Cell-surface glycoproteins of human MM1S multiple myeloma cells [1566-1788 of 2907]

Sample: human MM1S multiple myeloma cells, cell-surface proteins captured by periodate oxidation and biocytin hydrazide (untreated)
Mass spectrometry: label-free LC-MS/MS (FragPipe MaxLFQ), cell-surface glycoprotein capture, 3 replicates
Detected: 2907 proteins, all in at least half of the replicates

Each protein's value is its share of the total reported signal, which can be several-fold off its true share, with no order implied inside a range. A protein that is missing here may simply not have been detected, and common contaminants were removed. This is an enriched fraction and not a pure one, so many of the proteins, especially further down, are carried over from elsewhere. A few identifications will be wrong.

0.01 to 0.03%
AAR2 (Protein AAR2 homolog); ACP1 (Low molecular weight phosphotyrosine protein phosphatase): annotated in: cytoplasm; ACSF3 (Malonate--CoA ligase ACSF3, mitochondrial): annotated in: mitochondrion; ACSS1 (Acetyl-coenzyme A synthetase 2-like, mitochondrial): annotated in: mitochondrion; ACTR1B (Beta-centractin): annotated in: cytoplasm and cytoskeleton; ADAM28 (Disintegrin and metalloproteinase domain-containing protein 28): annotated in: cell membrane and secreted; ADAM8 (Disintegrin and metalloproteinase domain-containing protein 8): annotated in: membrane; ADD3 (Gamma-adducin): annotated in: cytoplasm and cytoskeleton; AGTRAP (Type-1 angiotensin II receptor-associated protein): annotated in: endoplasmic reticulum and Golgi; ANKFY1 (Rabankyrin-5): annotated in: cytoplasm and endosome membrane; ANP32A (Acidic leucine-rich nuclear phosphoprotein 32 family member A): annotated in: nucleus and cytoplasm.
AP2A2 (AP-2 complex subunit alpha-2): annotated in: cell membrane and membrane; APP (Amyloid-beta precursor protein): annotated in: cell membrane and membrane; AQR (RNA helicase aquarius): annotated in: nucleus and nucleoplasm; ARAF (Serine/threonine-protein kinase A-Raf); ATP2B4 (Plasma membrane calcium-transporting ATPase 4): annotated in: cell membrane and cell projection; ATP6V1C1 (V-type proton ATPase subunit C 1): annotated in: cytoplasmic vesicle and secretory vesicle; ATRN (Attractin): annotated in: cell membrane and secreted; BAG6 (Large proline-rich protein BAG6): annotated in: cytoplasm and cytosol; BUB3 (Mitotic checkpoint protein BUB3): annotated in: nucleus and chromosome; CACNA2D1 (Voltage-dependent calcium channel subunit alpha-2/delta-1): annotated in: membrane and cell membrane; CALM1 (Calmodulin-1): annotated in: cytoplasm and cytoskeleton.
CAPZA2 (F-actin-capping protein subunit alpha-2); CDK12 (Cyclin-dependent kinase 12): annotated in: nucleus; CEBPZ (CCAAT/enhancer-binding protein zeta): annotated in: nucleus; CGAS (Cyclic GMP-AMP synthase): annotated in: nucleus and chromosome; CLASP2 (CLIP-associating protein 2): annotated in: cytoplasm and cytoskeleton; CLEC7A (C-type lectin domain family 7 member A): annotated in: cell membrane and cytoplasm; CLPP (ATP-dependent Clp protease proteolytic subunit, mitochondrial): annotated in: mitochondrion; CNP (2',3'-cyclic-nucleotide 3'-phosphodiesterase): annotated in: membrane and melanosome; COMMD2 (COMM domain-containing protein 2): annotated in: cytoplasm; COMMD3 (COMM domain-containing protein 3): annotated in: cytoplasm and nucleus; COPG2 (Coatomer subunit gamma-2): annotated in: cytoplasm and cytosol.
COX15 (Heme A synthase COX15): annotated in: mitochondrion; CPNE1 (Copine-1): annotated in: nucleus and cytoplasm; CPSF7 (Cleavage and polyadenylation specificity factor subunit 7): annotated in: nucleus and cytoplasm; CTBP1 (C-terminal-binding protein 1): annotated in: cytoplasm and nucleus; CTR9 (RNA polymerase-associated protein CTR9 homolog): annotated in: nucleus; CTSC (Dipeptidyl peptidase 1): annotated in: lysosome; CTSD (Cathepsin D): annotated in: lysosome and melanosome; CUL5 (Cullin-5): annotated in: nucleus; CYFIP1 (Cytoplasmic FMR1-interacting protein 1): annotated in: cytoplasm and perinuclear region; CYP20A1 (Cytochrome P450 20A1): annotated in: membrane; DBNL (Drebrin-like protein): annotated in: cytoplasm and cytoskeleton.
DDX23 (Probable ATP-dependent RNA helicase DDX23): annotated in: nucleus and chromosome; DDX39B (Spliceosome RNA helicase DDX39B): annotated in: nucleus and cytoplasm; DEGS1 (Sphingolipid delta(4)-desaturase DES1): annotated in: mitochondrion and endoplasmic reticulum; DNAJA2 (DnaJ homolog subfamily A member 2): annotated in: membrane; DNPH1 (5-hydroxymethyl-dUMP N-hydrolase): annotated in: cytoplasm and nucleus; DUS3L (tRNA-dihydrouridine(47) synthase [NAD(P)(+)]-like); DYNC1LI1 (Cytoplasmic dynein 1 light intermediate chain 1): annotated in: cytoplasm and chromosome; EBP (3-beta-hydroxysteroid-Delta(8),Delta(7)-isomerase): annotated in: endoplasmic reticulum and nucleus; ECSIT (Evolutionarily conserved signaling intermediate in Toll pathway, mitochondrial): annotated in: cytoplasm and nucleus; EIF1AX (Eukaryotic translation initiation factor 1A, X-chromosomal): annotated in: cytoplasm; EIF2B1 (Translation initiation factor eIF2B subunit alpha): annotated in: cytoplasm and cytosol.
EIF2B5 (Translation initiation factor eIF2B subunit epsilon): annotated in: cytoplasm and cytosol; EIF2S1 (Eukaryotic translation initiation factor 2 subunit 1): annotated in: cytoplasm and stress granule; EMC3 (ER membrane protein complex subunit 3): annotated in: endoplasmic reticulum; ENO2 (Gamma-enolase): annotated in: cytoplasm and cell membrane; ENOPH1 (Enolase-phosphatase E1): annotated in: cytoplasm and nucleus; ENPP1 (Ectonucleotide pyrophosphatase/phosphodiesterase family member 1): annotated in: cell membrane and basolateral cell membrane; ERN1 (Serine/threonine-protein kinase/endoribonuclease IRE1): annotated in: endoplasmic reticulum; FASTKD2 (FAST kinase domain-containing protein 2, mitochondrial): annotated in: mitochondrion; FHOD1 (FH1/FH2 domain-containing protein 1): annotated in: cytoplasm and cytoskeleton; FKBP5 (Peptidyl-prolyl cis-trans isomerase FKBP5): annotated in: cytoplasm and nucleus; FNDC3B (Fibronectin type III domain-containing protein 3B): annotated in: membrane.
G3BP2 (Ras GTPase-activating protein-binding protein 2): annotated in: cytoplasm and stress granule; GET4 (Golgi to ER traffic protein 4 homolog): annotated in: cytoplasm and cytosol; GFUS (GDP-L-fucose synthase); GLRX3 (Glutaredoxin-3): annotated in: cytoplasm and cytosol; GLYR1 (Cytokine-like nuclear factor N-PAC): annotated in: nucleus and chromosome; GNAI1 (Guanine nucleotide-binding protein G(i) subunit alpha-1): annotated in: nucleus and cytoplasm; GNL2 (Nucleolar GTP-binding protein 2): annotated in: nucleus and nucleolus; GOLGB1 (Golgin subfamily B member 1): annotated in: Golgi; GSN (Gelsolin): annotated in: cytoplasm and cytoskeleton; HLA-E (HLA class I histocompatibility antigen, alpha chain E): annotated in: cell membrane and Golgi; HMOX2 (Heme oxygenase 2): annotated in: microsome membrane and endoplasmic reticulum.
HPRT1 (Hypoxanthine-guanine phosphoribosyltransferase): annotated in: cytoplasm; HSPBP1 (Hsp70-binding protein 1); IGF2BP2 (Insulin-like growth factor 2 mRNA-binding protein 2): annotated in: nucleus and cytoplasm; IKZF3 (Zinc finger protein Aiolos): annotated in: nucleus and cytoplasm; INPP4A (Inositol polyphosphate-4-phosphatase type I A): annotated in: early endosome membrane and recycling endosome membrane; ITCH (E3 ubiquitin-protein ligase Itchy homolog): annotated in: cell membrane and cytoplasm; ITGA2 (Integrin alpha-2): annotated in: membrane; KIF13B (Kinesin-like protein KIF13B): annotated in: cytoplasm and cytoskeleton; KIFBP (KIF-binding protein): annotated in: cytoplasm and cytoskeleton; KPNA3 (Importin subunit alpha-4): annotated in: cytoplasm and nucleus; LARP7 (La-related protein 7): annotated in: nucleus and nucleoplasm.
LASP1 (LIM and SH3 domain protein 1): annotated in: cytoplasm and cell cortex; LDAH (Lipid droplet-associated hydrolase): annotated in: lipid droplet and endoplasmic reticulum; LDLRAP1 (Low density lipoprotein receptor adapter protein 1): annotated in: cytoplasm; LGMN (Legumain): annotated in: lysosome; LTN1 (E3 ubiquitin-protein ligase listerin): annotated in: cytoplasm and cytosol; LYN (Tyrosine-protein kinase Lyn): annotated in: cell membrane and nucleus; MAGEA1 (Melanoma-associated antigen 1): annotated in: cytoplasm and nucleus; MAGED2 (Melanoma-associated antigen D2); MANEA (Glycoprotein endo-alpha-1,2-mannosidase): annotated in: Golgi; MAP1S (Microtubule-associated protein 1S): annotated in: nucleus and cytoplasm; MCMBP (Mini-chromosome maintenance complex-binding protein): annotated in: nucleus.
MDH1 (Malate dehydrogenase, cytoplasmic): annotated in: cytoplasm and cytosol; MFSD6 (Major facilitator superfamily domain-containing protein 6): annotated in: membrane; MRPS15 (Small ribosomal subunit protein uS15m): annotated in: mitochondrion; MRPS25 (Small ribosomal subunit protein mS25): annotated in: mitochondrion; MRPS34 (Small ribosomal subunit protein mS34): annotated in: mitochondrion; MRPS5 (Small ribosomal subunit protein uS5m): annotated in: mitochondrion; MYCBP2 (E3 ubiquitin-protein ligase MYCBP2): annotated in: nucleus and cell projection; MYO5B (Unconventional myosin-Vb): annotated in: cytoplasm; NACA (Nascent polypeptide-associated complex subunit alpha, muscle-specific form): annotated in: cytoplasm and nucleus; NAGLU (Alpha-N-acetylglucosaminidase): annotated in: lysosome; NCEH1 (Neutral cholesterol ester hydrolase 1): annotated in: cell membrane and microsome.
NDRG3 (Protein NDRG3); NDUFAF3 (NADH dehydrogenase [ubiquinone] 1 alpha subcomplex assembly factor 3): annotated in: nucleus and mitochondrion; NDUFB11 (NADH dehydrogenase [ubiquinone] 1 beta subcomplex subunit 11, mitochondrial): annotated in: mitochondrion; NDUFS2 (NADH dehydrogenase [ubiquinone] iron-sulfur protein 2, mitochondrial): annotated in: mitochondrion; NFKB1 (Nuclear factor NF-kappa-B p105 subunit): annotated in: cytoplasm and nucleus; NMD3 (60S ribosomal export protein NMD3): annotated in: cytoplasm and nucleus; NOTCH1 (Neurogenic locus notch homolog protein 1): annotated in: cell membrane and late endosome membrane; NRAS (GTPase NRas): annotated in: cell membrane and Golgi; NT5C2 (Cytosolic purine 5'-nucleotidase): annotated in: cytoplasm and cytosol; NUP205 (Nuclear pore complex protein Nup205): annotated in: nucleus and nuclear pore complex; NUP214 (Nuclear pore complex protein Nup214): annotated in: nucleus and nuclear pore complex.
NUP98 (Nuclear pore complex protein Nup98-Nup96): annotated in: nucleus and nuclear pore complex; OGT (UDP-N-acetylglucosamine--peptide N-acetylglucosaminyltransferase 110 kDa subunit): annotated in: nucleus and cytoplasm; OSBP (Oxysterol-binding protein 1): annotated in: cytoplasm and cytosol; PAF1 (RNA polymerase II-associated factor 1 homolog): annotated in: nucleus; PANK4 (4'-phosphopantetheine phosphatase): annotated in: cytoplasm; PARVB (Beta-parvin): annotated in: cell junction and focal adhesion; PAXBP1 (PAX3- and PAX7-binding protein 1): annotated in: nucleus; PCID2 (PCI domain-containing protein 2): annotated in: cytoplasm and nucleus; PCYOX1 (Prenylcysteine oxidase 1): annotated in: lysosome; PDCD4 (Programmed cell death protein 4): annotated in: nucleus and cytoplasm; PGAM5 (Serine/threonine-protein phosphatase PGAM5, mitochondrial): annotated in: mitochondrion.
PGRMC2 (Membrane-associated progesterone receptor component 2): annotated in: membrane and nucleus; PLOD3 (Multifunctional procollagen lysine hydroxylase and glycosyltransferase LH3): annotated in: rough endoplasmic reticulum and endoplasmic reticulum; PNKP (Bifunctional polynucleotide phosphatase/kinase): annotated in: nucleus and chromosome; PNP (Purine nucleoside phosphorylase): annotated in: cytoplasm; POLR2A (DNA-directed RNA polymerase II subunit RPB1): annotated in: nucleus and cytoplasm; POLR2H (DNA-directed RNA polymerases I, II, and III subunit RPABC3): annotated in: nucleus and nucleolus; PPM1G (Protein phosphatase 1G): annotated in: cytoplasm and membrane; PREP (Prolyl endopeptidase): annotated in: cytoplasm; PRKD3 (Serine/threonine-protein kinase D3): annotated in: cytoplasm and membrane; PRPS1 (Ribose-phosphate pyrophosphokinase 1); PRPS2 (Ribose-phosphate pyrophosphokinase 2).
PRXL2A (Peroxiredoxin-like 2A): annotated in: cytoplasm and secreted; PSIP1 (PC4 and SFRS1-interacting protein): annotated in: nucleus; PSMB4 (Proteasome subunit beta type-4): annotated in: cytoplasm and nucleus; PSME3 (Proteasome activator complex subunit 3): annotated in: nucleus and cytoplasm; PTCD3 (Small ribosomal subunit protein mS39): annotated in: mitochondrion; PTPN7 (Tyrosine-protein phosphatase non-receptor type 7): annotated in: cytoplasm and cytoskeleton; PWP2 (Periodic tryptophan protein 2 homolog): annotated in: nucleus and nucleolus; PYCR1 (Pyrroline-5-carboxylate reductase 1, mitochondrial): annotated in: mitochondrion; PYCR2 (Pyrroline-5-carboxylate reductase 2): annotated in: cytoplasm and mitochondrion; PYGB (Glycogen phosphorylase, brain form); RAB22A (Ras-related protein Rab-22A): annotated in: endosome membrane and cell membrane.
RAB8B (Ras-related protein Rab-8B): annotated in: cell membrane and cytoplasmic vesicle; RABL3 (Rab-like protein 3); RANBP1 (Ran-specific GTPase-activating protein); RASA1 (Ras GTPase-activating protein 1): annotated in: cytoplasm; RCN2 (Reticulocalbin-2): annotated in: endoplasmic reticulum; RNF20 (E3 ubiquitin-protein ligase BRE1A): annotated in: nucleus; RNF213 (E3 ubiquitin-protein ligase RNF213): annotated in: cytoplasm and cytosol; RPS19 (Small ribosomal subunit protein eS19): annotated in: cytoplasm and nucleus; RRAS (Ras-related protein R-Ras): annotated in: cell membrane; RSRC1 (Serine/Arginine-related protein 53): annotated in: nucleus and cytoplasm; RTCA (RNA 3'-terminal phosphate cyclase): annotated in: nucleus and nucleoplasm.
RTCB (RNA-splicing ligase RtcB homolog): annotated in: nucleus and cytoplasm; RUSF1 (RUS family member 1): annotated in: membrane; S100A9 (Protein S100-A9): annotated in: secreted and cytoplasm; SCYL2 (SCY1-like protein 2): annotated in: cytoplasmic vesicle and clathrin-coated vesicle; SEC23IP (SEC23-interacting protein): annotated in: cytoplasmic vesicle and copii-coated vesicle membrane; SEC24A (Protein transport protein Sec24A): annotated in: cytoplasmic vesicle and copii-coated vesicle membrane; SEC61B (Protein transport protein Sec61 subunit beta): annotated in: endoplasmic reticulum; SERINC1 (Serine incorporator 1): annotated in: endoplasmic reticulum; SF3B2 (Splicing factor 3B subunit 2): annotated in: nucleus; SFXN4 (Sideroflexin-4): annotated in: mitochondrion; SIN3A (Paired amphipathic helix protein Sin3a): annotated in: nucleus and nucleolus.
SLC25A24 (Mitochondrial adenyl nucleotide antiporter SLC25A24): annotated in: mitochondrion; SLC35B1 (Solute carrier family 35 member B1): annotated in: endoplasmic reticulum; SLC6A6 (Sodium- and chloride-dependent taurine transporter): annotated in: cell membrane; SMARCC1 (SWI/SNF complex subunit SMARCC1): annotated in: nucleus and cytoplasm; SNX18 (Sorting nexin-18): annotated in: endomembrane system and endosome membrane; STK39 (STE20/SPS1-related proline-alanine-rich protein kinase): annotated in: cytoplasm and nucleus; STX7 (Syntaxin-7): annotated in: early endosome membrane; SULF1 (Extracellular sulfatase Sulf-1): annotated in: endoplasmic reticulum and Golgi; SVIP (Small VCP/p97-interacting protein): annotated in: membrane and smooth endoplasmic reticulum membrane; TARS2 (Threonine--tRNA ligase, mitochondrial): annotated in: mitochondrion; TEX10 (Testis-expressed protein 10): annotated in: nucleus and nucleoplasm.
TIMMDC1 (Complex I assembly factor TIMMDC1, mitochondrial): annotated in: mitochondrion; TIPRL (TIP41-like protein): annotated in: cytoplasm; TMEM126B (Complex I assembly factor TMEM126B, mitochondrial): annotated in: mitochondrion; TMEM62 (Transmembrane protein 62): annotated in: membrane; TMX2 (Thioredoxin-related transmembrane protein 2): annotated in: endoplasmic reticulum and mitochondrion; TPBG (Trophoblast glycoprotein): annotated in: cell membrane; TPD52 (Tumor protein D52); TRIP12 (E3 ubiquitin-protein ligase TRIP12): annotated in: nucleus and nucleoplasm; TSPO (Translocator protein): annotated in: mitochondrion; TUBG1 (Tubulin gamma-1 chain): annotated in: cytoplasm and cytoskeleton; U2SURP (U2 snRNP-associated SURP motif-containing protein): annotated in: nucleus.
UBA6 (Ubiquitin-like modifier-activating enzyme 6); UBE2O ((E3-independent) E2 ubiquitin-conjugating enzyme): annotated in: cytoplasm and nucleus; UCHL3 (Ubiquitin carboxyl-terminal hydrolase isozyme L3): annotated in: cytoplasm; UCK2 (Uridine-cytidine kinase 2); UHRF1 (E3 ubiquitin-protein ligase UHRF1): annotated in: nucleus; UTP15 (U3 small nucleolar RNA-associated protein 15 homolog): annotated in: nucleus and nucleolus; VBP1 (Prefoldin subunit 3): annotated in: cytoplasm and nucleus; VPS53 (Vacuolar protein sorting-associated protein 53 homolog): annotated in: Golgi and endosome membrane; WDR37 (WD repeat-containing protein 37): annotated in: cytoplasm and nucleus; WDR75 (WD repeat-containing protein 75): annotated in: nucleus and nucleolus; XAB2 (Pre-mRNA-splicing factor SYF1): annotated in: nucleus.
ZC3H11A (Zinc finger CCCH domain-containing protein 11A): annotated in: nucleus; ZNF622 (Cytoplasmic 60S subunit biogenesis factor ZNF622): annotated in: cytoplasm and nucleus; ZNG1A (Zinc-regulated GTPase metalloprotein activator 1A): annotated in: nucleus.

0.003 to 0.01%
ARMCX3 (Armadillo repeat-containing X-linked protein 3): annotated in: mitochondrion and cytoplasm; C1GALT1C1 (C1GALT1-specific chaperone 1): annotated in: membrane; CADPS2 (Calcium-dependent secretion activator 2): annotated in: cytoplasmic vesicle membrane and synapse; EPHX1 (Epoxide hydrolase 1): annotated in: microsome membrane and endoplasmic reticulum; JAK1 (Tyrosine-protein kinase JAK1): annotated in: endomembrane system; MRPL4 (Large ribosomal subunit protein uL4m): annotated in: mitochondrion; PITRM1 (Presequence protease, mitochondrial): annotated in: mitochondrion; PTPN23 (Tyrosine-protein phosphatase non-receptor type 23): annotated in: nucleus and cytoplasm; RBM12 (RNA-binding protein 12): annotated in: nucleus; SLK (STE20-like serine/threonine-protein kinase): annotated in: cytoplasm; SRSF1 (Serine/arginine-rich splicing factor 1): annotated in: cytoplasm and nucleus.